Rapgef4, Rap guanine nucleotide exchange factor 4 in Mus musculus

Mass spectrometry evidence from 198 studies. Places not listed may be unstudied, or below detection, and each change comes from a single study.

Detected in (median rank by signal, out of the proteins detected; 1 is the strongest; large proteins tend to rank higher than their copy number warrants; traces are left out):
- thalamus; #580 of 8800 (1 study)
- mixed forebrain culture; #740 of 3300 (1 study)
- primary neurons; #1300 of 9200 (1 study)
- prefrontal cortex; #1300 of 5600 (4 studies, 470 to 1500)
- cerebral cortex; #1200 of 5000 (13 studies, middle half 970 to 2100)
- brainstem; #1300 of 5000 (2 studies, 1200 to 1400)
- cerebellum; #1300 of 4500 (10 studies, middle half 960 to 1600)
- circle of Willis; #1200 of 4000 (1 study)
- brain; #1600 of 5300 (40 studies, middle half 990 to 1900)
- Purkinje cells; #1100 of 2600 (1 study)
- striatum; #1600 of 5400 (8 studies, middle half 1100 to 1900)
- MIN6 cells; #2100 of 8300 (1 study)
- ventral tegmental area; #1300 of 3200 (1 study)
- hippocampus; #1500 of 4500 (33 studies, middle half 1300 to 1900)
- dentate gyrus; #1500 of 3800 (2 studies, 1400 to 1500)
- cultured hippocampal neurons; #1600 of 4400 (1 study)
- frontal cortex; #1800 of 5400 (2 studies, 1300 to 2200)
- cortex; #1600 of 4200 (1 study)
- fetal liver HSPCs; #1600 of 3800 (1 study)
- medial prefrontal cortex; #1400 of 2400 (1 study)
- hippocampal graft (Homo sapiens with Mus musculus); #2500 of 7600 (1 study)
- spinal cord; #2100 of 5300 (2 studies, 1600 to 2600)
- cortical neurons; #2400 of 6000 (5 studies, 2100 to 4800)
- corpus callosum; #2200 of 5100 (2 studies, 1700 to 2800)
- hypothalamus; #2600 of 6300 (5 studies, 1700 to 3100)
- B16-F10 cells; #3000 of 7400 (1 study)
- hippocampal CA pyramidal cell layer; #2200 of 3800 (1 study)
- forebrain; #3100 of 7600 (1 study)
- B16 cells; #2700 of 5600 (1 study)
- hippocampal neurons; #3300 of 8000 (1 study)
- glomeruli; #3800 of 9700 (1 study)
- liver; #3000 of 5700 (31 studies, middle half 2300 to 3600)
- pancreatic islets; #3400 of 7200 (4 studies, 2700 to 3800)
- cortical GFP-negative cells; #3000 of 4700 (1 study)
- lung; #3600 of 6400 (4 studies, 2900 to 6400)
- retina; #3900 of 7300 (3 studies, 3400 to 4000)
- kidney glomerulus; #4300 of 8800 (1 study)
- dorsal root ganglion; #4200 of 7900 (3 studies, 2600 to 4900)
- cancer-associated fibroblasts; #3800 of 5500 (1 study)
- brain endothelial cells; #4100 of 6400 (2 studies, 3800 to 4400)
- hepatocytes; #4600 of 7700 (2 studies, 4400 to 4700)
- CD8+ T cells; #4700 of 7700 (1 study)

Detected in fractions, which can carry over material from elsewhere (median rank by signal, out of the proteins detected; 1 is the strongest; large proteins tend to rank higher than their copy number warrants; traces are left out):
- striatum synaptosomes, synaptosomes; #180 of 2500 (1 study)
- brain, membranes; #260 of 4300 (2 studies, 200 to 320)
- brain, synaptic vesicles; #440 of 3100 (1 study)
- cerebral cortex, synaptoneurosomes; #690 of 5500 (2 studies, 670 to 710)
- striatum, synaptic membranes; #510 of 2400 (1 study)
- hippocampus, synaptosomes; #800 of 5000 (3 studies, 660 to 1200)
- forebrain, integral membranes; #500 of 1900 (1 study)
- brain, synaptosomes; #500 of 1800 (1 study)
- hippocampus, synaptic membranes; #650 of 2900 (1 study)
- cerebellum, synaptic membranes; #670 of 3000 (1 study)
- cerebral cortex, synaptosomes; #990 of 6400 (2 studies, 700 to 1300)
- hippocampus, FACS-sorted mossy fiber synaptosomes; #640 of 2400 (1 study)
- prefrontal cortex, synaptic membranes; #730 of 3100 (1 study)
- liver, extracellular matrix; #730 of 2800 (1 study)
- spinal cord, insoluble fraction; #860 of 3800 (1 study)
- striatum, synaptosomes; #1300 of 7800 (1 study)
- brain, mitochondria; #890 of 3100 (1 study)

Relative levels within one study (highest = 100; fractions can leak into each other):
- brain 100, liver 34, kidney 17
- brain 100, liver 39, kidney 20
- brain 100, liver 32, lung 28, kidney 22
- dorsal spinal cord 100, sciatic nerve 66, dorsal root ganglion 28

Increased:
- brain of C57BL/6J mice | 4 weeks vs 1 week of age | 2.5× (n=9)
- liver of C57BL/6N-background mice | Apc/Smad4 intestinal cancer cachexia vs wild-type littermates, females | 1.5× (n=2)
- liver of C57BL/6N-background mice | Apc/Smad4 intestinal cancer cachexia vs wild-type littermates, males | 1.6× (n=2)
- liver of BALB/c nude mice | SEKI melanoma xenograft cachexia vs tumour-free controls, females | 1.7× (n=2)
- liver of C57BL/6J mice | 4 weeks vs 1 week of age | 1.7× (n=10)

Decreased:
- primary B cells from mouse lymph nodes | activated vs naive | quantified only in Naive (n=3)
- CD19+ B cells sorted from lymph nodes of adult C57BL/6 mice | LPS and IL-4 (24 h) vs naive | quantified only in naive (n=3)
- CD8+ T cells from wild-type mice | CD3/CD28 stimulation for 48 h vs not stimulated, Foxk1 knockout | quantified only in KO unstimulated (n=4)
- YFP-high sorted Purkinje neurons of mice | Mfn2 knockout vs control, at 8 weeks | 2.9× (n=3)
- synaptic membrane fraction from striatum of mice | glutamatergic neuron-specific Fbxo7 knockout vs wild type | 1.5× (n=3)

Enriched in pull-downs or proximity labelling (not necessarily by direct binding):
- biotin-labeled proteins enriched from mouse cerebellum after in vivo photo-proximity labeling with labeling reagent 2 | Nb381-DBF (GRID2-targeted) vs MBF-COOH photosensitizer | 2.4× (n=2)
- chromatin immunoprecipitates from formaldehyde-crosslinked liver of C57BL/6N mice | CLOCK pull-down vs IgG control, ZT7 | quantified only in CLOCK ZT7 (n=4)

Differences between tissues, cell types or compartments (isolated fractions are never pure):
- Mus musculus | isolated brain endothelial cells vs full brain tissue | 7.3× lower (n=4)
- Mus musculus | dorsal spinal cord vs dorsal root ganglia | 3.6× higher (n=6)
- Mus musculus | kidney vs brain | 5.8× lower (n=2)
- Mus musculus | kidney vs brain | 5× lower (n=2)
- Mus musculus | liver vs brain | 3× lower (n=2)
- Mus musculus | liver vs brain | 2.6× lower (n=2)